## Pseudomonas putida DNA-binding protein Fis (fis)

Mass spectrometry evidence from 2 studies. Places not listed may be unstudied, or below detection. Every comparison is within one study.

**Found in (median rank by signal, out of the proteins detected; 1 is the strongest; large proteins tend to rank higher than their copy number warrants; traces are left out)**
cultured cells	#1500 of 2100 (2 studies, 1400 to 1500)

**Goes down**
24 h vs 8 h in deepwell plates, in Pseudomonas putida KT2440 engineered strain 2595: 13x (n=3)
48 h vs 8 h in deepwell plates, in Pseudomonas putida KT2440 engineered strain 2595: 25x (n=3)
48 h vs 8 h in tubes, in Pseudomonas putida KT2440 engineered strain 2595: 22x (n=3)